**KIAA2013 – Uncharacterized protein, Gallus gallus**

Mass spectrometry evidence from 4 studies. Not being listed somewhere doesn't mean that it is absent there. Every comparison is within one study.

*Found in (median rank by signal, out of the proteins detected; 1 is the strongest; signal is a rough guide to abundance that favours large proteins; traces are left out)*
• bursa of Fabricius (Gallus gallus with Reticuloendotheliosis virus); #3600 of 5600 (1 study)
• chondrogenic micromass culture; #3700 of 5900 (1 study)
• midbrain; #3800 of 5800 (1 study)

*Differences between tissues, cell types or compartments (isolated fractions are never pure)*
• Gallus gallus embryo cells | migrasomes (collagen) vs cell body | 3.2x higher (n=3)
• Gallus gallus embryo cells | migrasomes (trypsin) vs cell body | 2.5x higher (n=2)